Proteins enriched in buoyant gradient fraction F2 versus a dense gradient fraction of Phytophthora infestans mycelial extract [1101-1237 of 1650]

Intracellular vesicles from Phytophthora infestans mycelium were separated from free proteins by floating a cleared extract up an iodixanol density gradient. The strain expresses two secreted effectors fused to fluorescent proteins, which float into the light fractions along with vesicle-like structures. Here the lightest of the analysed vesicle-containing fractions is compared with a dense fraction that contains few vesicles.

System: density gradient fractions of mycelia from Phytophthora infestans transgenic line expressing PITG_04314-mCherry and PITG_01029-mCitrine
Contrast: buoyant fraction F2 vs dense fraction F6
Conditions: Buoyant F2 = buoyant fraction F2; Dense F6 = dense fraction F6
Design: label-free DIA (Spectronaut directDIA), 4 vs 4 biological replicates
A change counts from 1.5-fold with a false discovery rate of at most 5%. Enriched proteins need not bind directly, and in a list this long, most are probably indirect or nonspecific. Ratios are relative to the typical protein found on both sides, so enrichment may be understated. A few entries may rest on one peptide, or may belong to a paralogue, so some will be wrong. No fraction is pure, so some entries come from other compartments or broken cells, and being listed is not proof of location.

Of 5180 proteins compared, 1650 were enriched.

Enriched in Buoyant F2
conserved hypothetical protein (PITG_10006) [transcript=PITG_10006-t26_1]: 4.8×, 4/4 agree; conserved hypothetical protein (PITG_14910) [transcript=PITG_14910-t26_1]: 4.8×, 4/4 agree; GTP-binding protein SAR1 (PITG_00089) [transcript=PITG_00089-t26_1]: 4.8×, 4/4 agree; mitogen-activated protein kinase, putative (PITG_10447) [transcript=PITG_10447-t26_1]: 4.8×, 4/4 agree; conserved hypothetical protein (PITG_00475) [transcript=PITG_00475-t26_1]: 4.8×, 4/4 agree; tRNA wybutosine-synthesizing protein, putative (PITG_03633) [transcript=PITG_03633-t26_1]: 4.8×, 4/4 agree; conserved hypothetical protein (PITG_05190) [transcript=PITG_05190-t26_1]: 4.8×, 4/4 agree; conserved hypothetical protein (PITG_16065) [transcript=PITG_16065-t26_1]: 4.8×, 4/4 agree; conserved hypothetical protein (PITG_06664) [transcript=PITG_06664-t26_1]: 4.8×, 4/4 agree; protein disulfide-isomerase, putative (PITG_01791) [transcript=PITG_01791-t26_1]: 4.8×, 4/4 agree; conserved hypothetical protein (PITG_02347) [transcript=PITG_02347-t26_1]: 4.8×, 4/4 agree; galactokinase, putative (PITG_14170) [transcript=PITG_14170-t26_1]: 4.8×, 4/4 agree; conserved hypothetical protein (PITG_20397) [transcript=PITG_20397-t26_1]: 4.8×, 4/4 agree; conserved hypothetical protein (PITG_12327) [transcript=PITG_12327-t26_1]: 4.8×, 4/4 agree; conserved hypothetical protein (PITG_14903) [transcript=PITG_14903-t26_1]: 4.8×, 4/4 agree.
conserved hypothetical protein (PITG_19814) [transcript=PITG_19814-t26_1]: 4.7×, 4/4 agree; putative alpha mannosyltransferase (PITG_16479) [transcript=PITG_16479-t26_1]: 4.7×, 4/4 agree; conserved hypothetical protein (PITG_07972) [transcript=PITG_07972-t26_1]: 4.7×, 4/4 agree; 5-formyltetrahydrofolate cyclo-ligase, putative (PITG_15831) [transcript=PITG_15831-t26_1]: 4.7×, 4/4 agree; conserved hypothetical protein (PITG_11965) [transcript=PITG_11965-t26_1]: 4.7×, 4/4 agree; conserved hypothetical protein (PITG_10142) [transcript=PITG_10142-t26_1]: 4.7×, 4/4 agree; conserved hypothetical protein (PITG_03450) [transcript=PITG_03450-t26_1]: 4.7×, 4/4 agree; conserved hypothetical protein (PITG_22858) [transcript=PITG_22858-t26_1]: 4.7×, 4/4 agree; sorting and assembly machinery component 50 (PITG_03342) [transcript=PITG_03342-t26_1]: 4.7×, 4/4 agree; conserved hypothetical protein (PITG_13366) [transcript=PITG_13366-t26_1]: 4.7×, 4/4 agree; UDP-sugar pyrophospharylase, putative (PITG_10315) [transcript=PITG_10315-t26_1]: 4.7×, 4/4 agree; sterol 3-beta-glucosyltransferase, putative (PITG_09367) [transcript=PITG_09367-t26_1]: 4.7×, 4/4 agree; sphingolipid delta(4)-desaturase DES1-like protein (PITG_13403) [transcript=PITG_13403-t26_1]: 4.7×, 4/4 agree; lysosomal beta glucosidase, putative (PITG_03411) [transcript=PITG_03411-t26_1]: 4.7×, 4/4 agree; conserved hypothetical protein (PITG_18728) [transcript=PITG_18728-t26_1]: 4.7×, 4/4 agree.
conserved hypothetical protein (PITG_03476) [transcript=PITG_03476-t26_1]: 4.7×, 4/4 agree; conserved hypothetical protein (PITG_06383) [transcript=PITG_06383-t26_1]: 4.6×, 4/4 agree; glutathione S-transferase, putative (PITG_05583) [transcript=PITG_05583-t26_1]: 4.6×, 4/4 agree; conserved hypothetical protein (PITG_05295) [transcript=PITG_05295-t26_1]: 4.6×, 4/4 agree; endoplasmic oxidoreductin, putative (PITG_03468) [transcript=PITG_03468-t26_1]: 4.6×, 4/4 agree; conserved hypothetical protein (PITG_10148) [transcript=PITG_10148-t26_1]: 4.6×, 4/4 agree; regulator of microtubule dynamics protein, putative (PITG_16317) [transcript=PITG_16317-t26_1]: 4.6×, 4/4 agree; conserved hypothetical protein (PITG_21377) [transcript=PITG_21377-t26_1]: 4.6×, 4/4 agree; guanine nucleotide-binding protein G(I)/G(S)/G(T) subunit beta, putative (PITG_06376) [transcript=PITG_06376-t26_1]: 4.6×, 4/4 agree; conserved hypothetical protein (PITG_10145) [transcript=PITG_10145-t26_1]: 4.6×, 4/4 agree; conserved hypothetical protein (PITG_16429) [transcript=PITG_16429-t26_1]: 4.6×, 4/4 agree; secreted RxLR effector peptide protein, putative (PITG_09585) [transcript=PITG_09585-t26_1]: 4.6×, 4/4 agree; conserved hypothetical protein (PITG_11882) [transcript=PITG_11882-t26_1]: 4.6×, 4/4 agree; phosphatidylinositol N-acetylglucosaminyltransferase subunit C, putative (PITG_20211) [transcript=PITG_20211-t26_1]: 4.5×, 4/4 agree; DNA damage-inducible protein 1, putative (PITG_00654) [transcript=PITG_00654-t26_1]: 4.5×, 4/4 agree.
conserved hypothetical protein (PITG_14005) [transcript=PITG_14005-t26_1]: 4.5×, 4/4 agree; NADH dehydrogenase flavoprotein 1, mitochondrial precursor (PITG_06815) [transcript=PITG_06815-t26_1]: 4.5×, 4/4 agree; conserved hypothetical protein (PITG_06710) [transcript=PITG_06710-t26_1]: 4.5×, 4/4 agree; thioredoxin-like protein (PITG_10972) [transcript=PITG_10972-t26_1]: 4.5×, 4/4 agree; conserved hypothetical protein (PITG_02399) [transcript=PITG_02399-t26_1]: 4.5×, 4/4 agree; conserved hypothetical protein (PITG_01847) [transcript=PITG_01847-t26_1]: 4.5×, 4/4 agree; inorganic pyrophosphatase, putative (PITG_15553) [transcript=PITG_15553-t26_1]: 4.5×, 4/4 agree; conserved hypothetical protein (PITG_00070) [transcript=PITG_00070-t26_1]: 4.5×, 4/4 agree; conserved hypothetical protein (PITG_12919) [transcript=PITG_12919-t26_1]: 4.5×, 4/4 agree; Rab11 family GTPase, putative (PITG_17461) [transcript=PITG_17461-t26_1]: 4.5×, 4/4 agree; lectin, putative (PITG_03388) [transcript=PITG_03388-t26_1]: 4.5×, 4/4 agree; conserved hypothetical protein (PITG_11023) [transcript=PITG_11023-t26_1]: 4.5×, 4/4 agree; conserved hypothetical protein (PITG_03119) [transcript=PITG_03119-t26_1]: 4.5×, 4/4 agree; U6 snRNA-associated Sm-like protein (PITG_09610) [transcript=PITG_09610-t26_1]: 4.5×, 4/4 agree; conserved hypothetical protein (PITG_19208) [transcript=PITG_19208-t26_1]: 4.5×, 4/4 agree.
conserved hypothetical protein (PITG_07847) [transcript=PITG_07847-t26_1]: 4.5×, 4/4 agree; conserved hypothetical protein (PITG_09986) [transcript=PITG_09986-t26_1]: 4.5×, 4/4 agree; conserved hypothetical protein (PITG_08876) [transcript=PITG_08876-t26_1]: 4.5×, 4/4 agree; S-adenosylmethionine mitochondrial carrier protein, putative (PITG_05637) [transcript=PITG_05637-t26_1]: 4.5×, 4/4 agree; protein phosphatase 2C, putative (PITG_08751) [transcript=PITG_08751-t26_1]: 4.4×, 4/4 agree; mannosyl-oligosaccharide alpha-1,2-mannosidase, putative (PITG_07365) [transcript=PITG_07365-t26_1]: 4.4×, 4/4 agree; thioredoxin H-type (PITG_09722) [transcript=PITG_09722-t26_1]: 4.4×, 4/4 agree; conserved hypothetical protein (PITG_18396) [transcript=PITG_18396-t26_1]: 4.4×, 4/4 agree; pyridoxal-dependent decarboxylase, putative (PITG_05446) [transcript=PITG_05446-t26_1]: 4.4×, 4/4 agree; hypothetical protein (PITG_19855) [transcript=PITG_19855-t26_1]: 4.4×, 4/4 agree; cysteine protease family C01A, putative (PITG_02423) [transcript=PITG_02423-t26_1]: 4.4×, 4/4 agree; myosin-like protein (PITG_09941) [transcript=PITG_09941-t26_1]: 4.4×, 4/4 agree; 3-ketodihydrosphingosine reductase, putative (PITG_02483) [transcript=PITG_02483-t26_1]: 4.4×, 4/4 agree; conserved hypothetical protein (PITG_07032) [transcript=PITG_07032-t26_1]: 4.4×, 4/4 agree; calcineurin-like phosphoesterase, putative (PITG_09867) [transcript=PITG_09867-t26_1]: 4.4×, 4/4 agree.
pantothenate kinase, putative (PITG_04715) [transcript=PITG_04715-t26_1]: 4.3×, 4/4 agree; dolichol-phosphate mannosyltransferase (PITG_09937) [transcript=PITG_09937-t26_1]: 4.3×, 4/4 agree; conserved hypothetical protein (PITG_09438) [transcript=PITG_09438-t26_1]: 4.3×, 4/4 agree; conserved hypothetical protein (PITG_05234) [transcript=PITG_05234-t26_1]: 4.3×, 4/4 agree; calcium-transporting ATPase 1, endoplasmic reticulum-type, putative (PITG_09282) [transcript=PITG_09282-t26_1]: 4.3×, 4/4 agree; conserved hypothetical protein (PITG_06131) [transcript=PITG_06131-t26_1]: 4.3×, 4/4 agree; glycoprotein-N-acetylgalactosamine 3-beta-galactosyltransferase, putative (PITG_07926) [transcript=PITG_07926-t26_1]: 4.3×, 4/4 agree; ADP-ribosylation factor family (PITG_20206) [transcript=PITG_20206-t26_1]: 4.3×, 4/4 agree; secreted RxLR effector peptide protein, putative (PITG_09732) [transcript=PITG_09732-t26_1]: 4.3×, 4/4 agree; palmitoyltransferase, putative (PITG_15891) [transcript=PITG_15891-t26_1]: 4.3×, 4/4 agree; secreted RxLR effector peptide protein, putative (PITG_17316) [transcript=PITG_17316-t26_1]: 4.3×, 4/4 agree; isochorismatase, putative (PITG_21278) [transcript=PITG_21278-t26_1]: 4.3×, 4/4 agree; conserved hypothetical protein (PITG_03113) [transcript=PITG_03113-t26_1]: 4.3×, 4/4 agree; peptidyl-prolyl cis-trans isomerase CYP19-4 precursor (PITG_11603) [transcript=PITG_11603-t26_1]: 4.3×, 4/4 agree; conserved hypothetical protein (PITG_04427) [transcript=PITG_04427-t26_1]: 4.3×, 4/4 agree.
conserved hypothetical protein (PITG_13842) [transcript=PITG_13842-t26_1]: 4.3×, 4/4 agree; conserved hypothetical protein (PITG_07686) [transcript=PITG_07686-t26_1]: 4.3×, 4/4 agree; conserved hypothetical protein (PITG_14945) [transcript=PITG_14945-t26_1]: 4.3×, 4/4 agree; conserved hypothetical protein (PITG_07390) [transcript=PITG_07390-t26_1]: 4.3×, 4/4 agree; conserved hypothetical protein (PITG_14757) [transcript=PITG_14757-t26_1]: 4.2×, 4/4 agree; conserved hypothetical protein (PITG_16385) [transcript=PITG_16385-t26_1]: 4.2×, 4/4 agree; conserved hypothetical protein (PITG_05560) [transcript=PITG_05560-t26_1]: 4.2×, 4/4 agree; conserved hypothetical protein (PITG_11263) [transcript=PITG_11263-t26_1]: 4.2×, 4/4 agree; metalloprotease family M38, putative (PITG_00578) [transcript=PITG_00578-t26_1]: 4.2×, 4/4 agree; conserved hypothetical protein (PITG_11460) [transcript=PITG_11460-t26_1]: 4.2×, 4/4 agree; adenylate kinase (PITG_03067) [transcript=PITG_03067-t26_1]: 4.2×, 4/4 agree; vacuolar protein sorting-associated protein, putative (PITG_02696) [transcript=PITG_02696-t26_1]: 4.2×, 4/4 agree; conserved hypothetical protein (PITG_02305) [transcript=PITG_02305-t26_1]: 4.2×, 4/4 agree; conserved hypothetical protein (PITG_12670) [transcript=PITG_12670-t26_1]: 4.2×, 4/4 agree; Mitochondrial Protein Translocase (MPT) Family (PITG_03783) [transcript=PITG_03783-t26_1]: 4.2×, 4/4 agree.
cobalamin synthesis protein, putative (PITG_20907) [transcript=PITG_20907-t26_1]: 4.2×, 4/4 agree; Der1-like family, putative (PITG_18107) [transcript=PITG_18107-t26_1]: 4.2×, 4/4 agree; dolichyldiphosphatase, putative (PITG_09990) [transcript=PITG_09990-t26_1]: 4.2×, 3/3 agree; conserved hypothetical protein (PITG_20388) [transcript=PITG_20388-t26_1]: 4.2×, 4/4 agree; epoxide hydrolase, putative (PITG_11922) [transcript=PITG_11922-t26_1]: 4.2×, 4/4 agree; secreted RxLR effector peptide protein, putative (PITG_16275) [transcript=PITG_16275-t26_1]: 4.2×, 4/4 agree; inositol polyphosphate multikinase, putative (PITG_04822) [transcript=PITG_04822-t26_1]: 4.2×, 4/4 agree; luminal-binding protein 3 precursor (PITG_00527) [transcript=PITG_00527-t26_1]: 4.2×, 4/4 agree; conserved hypothetical protein (PITG_10298) [transcript=PITG_10298-t26_1]: 4.2×, 4/4 agree; conserved hypothetical protein (PITG_09445) [transcript=PITG_09445-t26_1]: 4.2×, 4/4 agree; conserved hypothetical protein (PITG_00144) [transcript=PITG_00144-t26_1]: 4.2×, 4/4 agree; mitochondrial Rho GTPase, putative (PITG_03832) [transcript=PITG_03832-t26_1]: 4.2×, 4/4 agree; deoxyribose-phosphate aldolase (PITG_16018) [transcript=PITG_16018-t26_1]: 4.1×, 4/4 agree; conserved hypothetical protein (PITG_12683) [transcript=PITG_12683-t26_1]: 4.1×, 4/4 agree; endomembrane protein 70-like protein, putative (PITG_03841) [transcript=PITG_03841-t26_1]: 4.1×, 4/4 agree.
protein kinase, putative (PITG_10899) [transcript=PITG_10899-t26_1]: 4.1×, 4/4 agree; conserved hypothetical protein (PITG_09462) [transcript=PITG_09462-t26_1]: 4.1×, 4/4 agree; calcineurin-like phosphoesterase (PITG_13302) [transcript=PITG_13302-t26_1]: 4.1×, 4/4 agree; conserved hypothetical protein (PITG_11164) [transcript=PITG_11164-t26_1]: 4.1×, 4/4 agree; conserved hypothetical protein (PITG_19128) [transcript=PITG_19128-t26_1]: 4.1×, 4/4 agree; conserved hypothetical protein (PITG_06943) [transcript=PITG_06943-t26_1]: 4.1×, 4/4 agree; endoplasmic reticulum-Golgi intermediate compartment protein, putative (PITG_10616) [transcript=PITG_10616-t26_1]: 4.1×, 4/4 agree; trafficking protein particle complex subunit, putative (PITG_03586) [transcript=PITG_03586-t26_1]: 4.1×, 4/4 agree; protein phosphatase 2C, putative (PITG_10938) [transcript=PITG_10938-t26_1]: 4.1×, 4/4 agree; mitochondrial import receptor subunit TOM70, putative (PITG_19179) [transcript=PITG_19179-t26_1]: 4.1×, 4/4 agree; protein-L-isoaspartate(D-aspartate) O-methyltransferase, putative (PITG_00238) [transcript=PITG_00238-t26_1]: 4.1×, 4/4 agree; serine/threonine protein kinase (PITG_03901) [transcript=PITG_03901-t26_1]: 4.1×, 4/4 agree; myosin-like protein (PITG_13319) [transcript=PITG_13319-t26_1]: 4.1×, 4/4 agree; translocation protein SEC63 (PITG_02467) [transcript=PITG_02467-t26_1]: 4.1×, 4/4 agree; cysteine synthase, putative (PITG_22764) [transcript=PITG_22764-t26_1]: 4.1×, 4/4 agree.
thioredoxin-like protein (PITG_06657) [transcript=PITG_06657-t26_1]: 4.1×, 4/4 agree; conserved hypothetical protein (PITG_02265) [transcript=PITG_02265-t26_1]: 4.1×, 4/4 agree.